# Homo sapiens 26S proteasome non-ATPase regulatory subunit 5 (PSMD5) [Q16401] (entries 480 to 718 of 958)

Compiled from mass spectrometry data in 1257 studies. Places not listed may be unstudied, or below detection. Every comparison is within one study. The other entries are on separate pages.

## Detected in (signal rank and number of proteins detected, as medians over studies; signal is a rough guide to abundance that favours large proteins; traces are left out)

gastric tumor stroma; no. 780 of 1500 (1 study)
SW480 and SW620 cells; no. 1200 of 3700 (1 study)
SD-1 cells; no. 1500 of 5700 (1 study)
cultured breast cell line; no. 1700 of 6900 (1 study)
HK-2 cells (Homo sapiens with Severe acute respiratory syndrome coronavirus 2); no. 1300 of 4300 (1 study)
U937 cells; no. 1500 of 5400 (6 studies, 610 to 2000)
granulosa cells; no. 1300 of 4000 (4 studies, 1100 to 1600)
pancreatic tumor epithelium; no. 1100 of 3200 (1 study)
liver metastasis; no. 1700 of 7000 (1 study)
CD8+ T cells; no. 1000 of 2600 (3 studies, 880 to 1400)
CD34+ bone marrow cells; no. 1300 of 4100 (1 study)
colon organoids; no. 1200 of 3300 (3 studies, 1100 to 1400)
hepatocytes; no. 1200 of 3500 (7 studies, 970 to 1400)
BE(2)-C cells; no. 1500 of 5400 (2 studies, 1200 to 1700)
ocular surface; no. 800 of 1600 (1 study)
colon goblet cells; no. 1700 of 6800 (1 study)
semen; no. 850 of 1800 (1 study)
pluripotent stem cells; no. 1500 of 5600 (1 study)
786-O cells; no. 880 of 1900 (2 studies, 610 to 1200)
breast; no. 1000 of 2600 (5 studies, 610 to 1200)
monocytes (Homo sapiens with Zika virus); no. 1100 of 2800 (1 study)
SH-SY5Y cells; no. 1700 of 7300 (14 studies, middle half 1300 to 2100)
JHOC-5 cells; no. 1700 of 6900 (2 studies, 1300 to 2000)
iPSC-derived cardiomyocytes; no. 1600 of 6000 (7 studies, 720 to 2300)
ACH-3P cells; no. 1000 of 2600 (1 study)
pancreatic ductal adenocarcinoma cells; no. 770 of 1400 (1 study)
iPSC-derived neuronal cells; no. 1800 of 7600 (1 study)
RH36 cells; no. 1300 of 4300 (1 study)
T cells; no. 1300 of 3900 (6 studies, 690 to 1600)
NCH82 cells; no. 1000 of 2600 (1 study)
C1R cells; no. 960 of 2200 (1 study)
mesangial cells; no. 1700 of 6800 (1 study)
Huh7 cells (Homo sapiens with MERS coronavirus); no. 1700 of 6900 (1 study)
HPAF-II cells; no. 1100 of 2700 (3 studies, 700 to 1100)
BJ fibroblasts; no. 1000 of 2500 (1 study)
cardiac microtissue; no. 1200 of 3300 (1 study)
endometrial organoids; no. 660 of 1100 (1 study)
COR-L24 cells; no. 1900 of 8500 (1 study)
upper respiratory tract swabs (Homo sapiens with Severe acute respiratory syndrome coronavirus 2); no. 710 of 1200 (1 study)
oral squamous cell carcinoma; no. 1400 of 4600 (1 study)
hepatocyte spheroids; no. 1200 of 3200 (3 studies, 1100 to 1400)
blood neutrophils; no. 1300 of 3900 (8 studies, middle half 1100 to 1300)
iPSC-derived retinal pigment epithelium; no. 1800 of 7600 (1 study)
olfactory mucosa; no. 1200 of 3300 (1 study)
AC16 cells (Homo sapiens with Severe acute respiratory syndrome coronavirus 2); no. 1400 of 4400 (1 study)
CD8+ CAR-T cells; no. 1600 of 6400 (1 study)
RPTEC/TERT1 cells; no. 1200 of 3300 (2 studies, 1100 to 1300)
HCC38 cells; no. 640 of 960 (1 study)
hTERT RPE-1 cells; no. 1700 of 7100 (3 studies, 1300 to 1900)
SK-N-SH cells (Homo sapiens with West Nile virus); no. 1200 of 3200 (1 study)
SK-N-BE(2) cells; no. 1700 of 6600 (2 studies, 1500 to 1900)
HepAD38 cells; no. 1400 of 4400 (1 study)
retinal pigment epithelium; no. 1800 of 7100 (1 study)
SK-N-BE(2)-C cells; no. 1500 of 4700 (1 study)
thymus; no. 1200 of 3100 (1 study)
SNU-C5 cells; no. 1900 of 8000 (1 study)
differentiated neurons; no. 1200 of 3200 (1 study)
anus; no. 1100 of 2600 (1 study)
RC-K8 cells; no. 1900 of 7800 (1 study)
air-liquid interface bronchial epithelial cultures (Homo sapiens with Rhinovirus C); no. 940 of 1900 (1 study)
aortic valve; no. 1300 of 3800 (1 study)
skin-derived mast cells; no. 1400 of 4100 (1 study)
tear fluid; no. 1200 of 3000 (5 studies, 650 to 1500)
kidney; no. 1300 of 3600 (6 studies, 520 to 2400)
SK-N-SH cells (Homo sapiens with Japanese encephalitis virus); no. 1200 of 3200 (1 study)
neutrophils; no. 1200 of 3200 (3 studies, 930 to 1300)
monocyte-derived macrophages; no. 1500 of 5000 (8 studies, middle half 1200 to 1800)
PL-21 cells; no. 1700 of 5700 (1 study)
myotubes; no. 1300 of 3700 (2 studies, 1300 to 1400)
Calu-3 cells; no. 1900 of 7400 (2 studies, 1800 to 1900)
heart left ventricle; no. 1600 of 5500 (3 studies, 1200 to 2000)
visceral adipose tissue; no. 1000 of 2300 (3 studies, 1000 to 1200)
NCI-H23 cells; no. 1600 of 5400 (2 studies, 1200 to 2100)
lung adenocarcinoma cells; no. 1900 of 7100 (2 studies, 1800 to 1900)
LGG275 astrocytoma cells; no. 1600 of 5300 (1 study)
monocyte-derived mature dendritic cells (Homo sapiens with Human alphaherpesvirus 1); no. 1400 of 3900 (1 study)
HaCaT cells (Homo sapiens with Human alphaherpesvirus 1); no. 1700 of 5800 (1 study)
colon submucosa/wall; no. 1200 of 3000 (1 study)
SUIT-2 cells; no. 1100 of 2300 (2 studies, 850 to 1300)
KGN cells; no. 1400 of 4100 (3 studies, 1100 to 1400)
fibroblasts (Homo sapiens with Human betaherpesvirus 5); no. 1800 of 6900 (1 study)
mature monocyte-derived dendritic cells (Homo sapiens with human herpesvirus 1); no. 1400 of 3800 (1 study)
induced neurons; no. 1600 of 5400 (4 studies, 1200 to 2000)
HFE cells; no. 910 of 1700 (1 study)
VL-17A cells; no. 1700 of 6100 (1 study)
CD4+ CAR-T cells; no. 1600 of 5100 (1 study)
cerebellum; no. 1400 of 3700 (5 studies, 1300 to 1900)
bladder cancer cell lines; no. 1600 of 4900 (1 study)
brain; no. 1600 of 4900 (4 studies, 1400 to 2100)
CD8+ T cell clones; no. 1200 of 2800 (1 study)
A549 cells (Homo sapiens with Simian adenovirus Y25 with Severe acute respiratory syndrome coronavirus 2); no. 1800 of 6400 (1 study)
SW48 cells; no. 1300 of 3400 (1 study)
Burkitt lymphoma tumor; no. 1600 of 4900 (1 study)
MDA-MB-436 cells; no. 920 of 1600 (1 study)
EBC-1 cells; no. 1900 of 7100 (1 study)
head and neck squamous cell carcinoma tumor; no. 2200 of 9200 (1 study)
kidney tubules; no. 1600 of 5000 (1 study)
NALM-6 cells; no. 2100 of 8100 (1 study)
SK-N-SH cells; no. 1300 of 3300 (1 study)
A375R cells; no. 1700 of 5600 (1 study)
thyroid; no. 1000 of 2100 (2 studies, 900 to 1200)
MOLT-16 cells; no. 1300 of 3400 (1 study)
ABC-1 cells; no. 1300 of 3300 (1 study)
SK-N-BE(2) cells (Homo sapiens with Human alphaherpesvirus 3); no. 1700 of 5600 (1 study)
D283 Med cells; no. 2300 of 9600 (1 study)
temporal artery; no. 1500 of 4200 (1 study)
left atrium; no. 1700 of 5300 (1 study)
placental villi; no. 1300 of 3200 (1 study)
HL-60 cells; no. 1800 of 5700 (3 studies, 1000 to 2800)
kidney cortex; no. 1600 of 4600 (2 studies, 1500 to 1600)
high-grade glioma; no. 1600 of 4600 (1 study)
metastatic tumor; no. 1100 of 2100 (1 study)
cerebral organoids; no. 1500 of 4000 (6 studies, 1100 to 2000)
HEL cells; no. 1700 of 5500 (1 study)
pancreatic tumor stroma; no. 1000 of 1900 (1 study)
WI-38 cells; no. 1200 of 2500 (1 study)
H292 cells; no. 960 of 1700 (1 study)
HSMM-C3 cells; no. 1500 of 4100 (1 study)
NCI-H2030 cells; no. 1800 of 5600 (2 studies, 1700 to 1800)
lung airway cells; no. 910 of 1500 (1 study)
stem cell-derived cerebral organoids; no. 1800 of 5600 (1 study)
ALL-SIL cells; no. 1400 of 3300 (1 study)
drain fluid; no. 920 of 1500 (1 study)
CHP-212 cells; no. 1000 of 1900 (1 study)
uterine fluid; no. 1200 of 2400 (1 study)
low-grade serous ovarian cancer cells; no. 1400 of 3400 (1 study)
pheochromocytoma cells; no. 1500 of 3600 (1 study)
RPE1 cells; no. 1600 of 4600 (3 studies, 1200 to 1700)
adipose-derived stem cells; no. 1300 of 3100 (1 study)
anterior lens capsule; no. 1800 of 5500 (1 study)
amnion; no. 1100 of 2100 (1 study)
T2 cells; no. 1700 of 4700 (1 study)
low-grade serous ovarian carcinoma cell lines; no. 1800 of 5500 (1 study)
MEL202 R625G-DEG cells; no. 2200 of 7900 (1 study)
RPMI-8226 cells; no. 1900 of 6200 (2 studies, 1600 to 2200)
intrahepatic cholangiocarcinoma cell lines; no. 1300 of 2700 (1 study)
NUGC cells; no. 1200 of 2200 (1 study)
monocyte-derived mature dendritic cells (Homo sapiens with Human alphaherpesvirus 2); no. 1500 of 3900 (1 study)
teratoma; no. 1400 of 3400 (1 study)
liver spheroids; no. 1900 of 5900 (1 study)
low-density neutrophils; no. 1400 of 3200 (1 study)
glomerulus; no. 1300 of 2900 (2 studies, 1200 to 1400)
TT cells; no. 2200 of 8100 (1 study)
placental villi (Homo sapiens with Zika virus); no. 1400 of 3200 (1 study)
iPS cells; no. 1400 of 3400 (3 studies, 970 to 1600)
decidua; no. 1100 of 1900 (1 study)
neuroblastoma cells; no. 1500 of 3800 (1 study)
RCC4 cells; no. 2000 of 6300 (1 study)
CCRF-CEM cells; no. 1500 of 3600 (1 study)
OVSAHO cells; no. 1800 of 5000 (1 study)
sputum; no. 1200 of 2200 (2 studies)
exocrine pancreas parenchyma; no. 1200 of 2500 (1 study)
LNCaP cells; no. 2000 of 6100 (6 studies, 1200 to 3600)
KCNR cells; no. 2400 of 8700 (1 study)
urinary bladder; no. 1700 of 4600 (1 study)
epithelial cells; no. 1400 of 2900 (1 study)
small airway; no. 1300 of 2600 (1 study)
duodenum; no. 990 of 1500 (1 study)
CFPAC-1 cells; no. 1200 of 2200 (2 studies, 990 to 1400)
HGEK-16 gingival keratinocytes (Homo sapiens with Aggregatibacter actinomycetemcomitans); no. 1500 of 3300 (1 study)
OCI-AML5 cells; no. 2000 of 5900 (1 study)
luminal progenitor cells; no. 2000 of 5800 (1 study)
143B cells; no. 1700 of 4500 (1 study)
intestine; no. 1300 of 2600 (1 study)
CA1 region of hippocampus; no. 1900 of 5300 (1 study)
cytotrophoblast progenitor cells; no. 1400 of 2900 (1 study)
OVCAR-3 cells; no. 2400 of 8700 (2 studies, 940 to 3900)
HGEK-16 gingival keratinocytes; no. 1400 of 3100 (1 study)
T-REx-293 cells; no. 2500 of 8900 (1 study)
Capan-2 cells; no. 1300 of 2400 (3 studies, 1000 to 1400)
carotid artery; no. 1200 of 2200 (1 study)
right atrium; no. 1900 of 5200 (2 studies, 1800 to 1900)
CHLA-266 cells; no. 1400 of 2700 (1 study)
THP-1 cells; no. 1800 of 4800 (16 studies, middle half 1400 to 2200)
pluripotent stem cell-derived neurons; no. 1700 of 4100 (1 study)
iPSC-derived cortical neurons; no. 1900 of 5500 (2 studies, 1700 to 2200)
appendix; no. 1200 of 2000 (1 study)
premotor cortex; no. 1600 of 3700 (1 study)
KARPAS-45 cells; no. 1500 of 3400 (1 study)
pancreatic cancer cell lines; no. 1600 of 3500 (1 study)
right atrial appendage; no. 1700 of 3900 (1 study)
THP-1 macrophages; no. 1900 of 5200 (6 studies, 1400 to 2500)
glioblastoma tumor; no. 1500 of 3100 (1 study)
HepaRG cells; no. 1200 of 2200 (3 studies, 690 to 1300)
ileum; no. 1600 of 3500 (1 study)
iris; no. 1400 of 2800 (1 study)
placenta; no. 1200 of 2100 (2 studies, 900 to 1500)
platelets; no. 1500 of 3100 (5 studies, 880 to 1700)
HGEK-16 gingival keratinocytes (Homo sapiens with Aggregatibacter aphrophilus with Aggregatibacter actinomycetemcomitans); no. 1500 of 3300 (1 study)
femoral artery; no. 1600 of 3600 (1 study)
hippocampus; no. 1900 of 5000 (2 studies, 1400 to 2400)
monocyte-derived mature dendritic cells; no. 1700 of 3900 (1 study)
pancreatic stroma; no. 1200 of 2000 (1 study)
tumor interstitial fluid; no. 1300 of 2200 (1 study)
cardiac organoids; no. 2000 of 5200 (2 studies, 1800 to 2100)
SUP-T1 cells; no. 1400 of 2700 (2 studies)
RMG-1 cells; no. 1400 of 2500 (1 study)
mature monocyte-derived dendritic cells; no. 1700 of 3800 (1 study)
RERF-LC-KJ cells; no. 1600 of 3300 (1 study)
podocytes; no. 1400 of 2700 (2 studies, 840 to 2000)
ventricular zone; no. 1400 of 2600 (1 study)
heart; no. 1700 of 3600 (2 studies, 1200 to 2100)
skeletal muscle; no. 1500 of 3100 (8 studies, middle half 1400 to 1800)
left atrial appendage; no. 1300 of 2200 (1 study)
ERα-CALUX cells; no. 1900 of 4700 (1 study)
cortical plate; no. 1400 of 2600 (1 study)
iPSC-derived dopaminergic neurons; no. 2600 of 8800 (1 study)
H1975 cells; no. 1500 of 3000 (1 study)
T-ALL cells; no. 2400 of 7500 (1 study)
HGEK-16 gingival keratinocytes (Homo sapiens with Aggregatibacter aphrophilus); no. 1600 of 3300 (1 study)
NCI-H292 cells; no. 1300 of 2000 (1 study)
infrarenal aorta; no. 1400 of 2300 (1 study)
olfactory bulb; no. 1600 of 3000 (2 studies, 1300 to 1800)
B-ALL cells; no. 1200 of 1800 (1 study)
HBLAK cells; no. 1400 of 2400 (1 study)
UT-7 cells; no. 2200 of 5900 (1 study)
oral squamous cell carcinoma tissue; no. 1200 of 1700 (1 study)
KMS-34 cells; no. 2000 of 4700 (1 study)
monocyte-derived dendritic cells; no. 1300 of 2100 (1 study)
BT12 cells; no. 1400 of 2400 (1 study)
SK-N-SH cells (Homo sapiens with Severe acute respiratory syndrome coronavirus 2); no. 2000 of 4600 (1 study)
left ventricle; no. 2100 of 5000 (5 studies, 1600 to 2700)
THP-1 macrophages (Homo sapiens with Vaccinia virus); no. 2500 of 7200 (1 study)
white matter; no. 1800 of 3600 (3 studies, 1600 to 2200)
neural stem cells; no. 2700 of 8400 (2 studies, 1500 to 4000)
SU.86.86 cells; no. 2700 of 7900 (1 study)
HSC-6 cells; no. 1700 of 3200 (1 study)
occipital artery; no. 1900 of 4200 (1 study)
entorhinal cortex; no. 2100 of 4800 (1 study)
patient-derived glioblastoma cells; no. 1900 of 4100 (1 study)
K029A cells; no. 2400 of 6600 (1 study)
SGBS preadipocytes; no. 1500 of 2600 (1 study)
HEK293 cells; no. 2500 of 6900 (13 studies, middle half 1700 to 3100)
lymph node; no. 1400 of 2000 (1 study)
iPSC-derived podocytes; no. 1800 of 3400 (1 study)
soleus muscle; no. 1800 of 3600 (1 study)
P12-ICHIKAWA cells; no. 1800 of 3300 (1 study)
Huh7 cells (Homo sapiens with Severe acute respiratory syndrome coronavirus 2); no. 2400 of 5900 (2 studies, 2200 to 2500)
alveolar type 2 epithelial cells; no. 1600 of 2600 (1 study)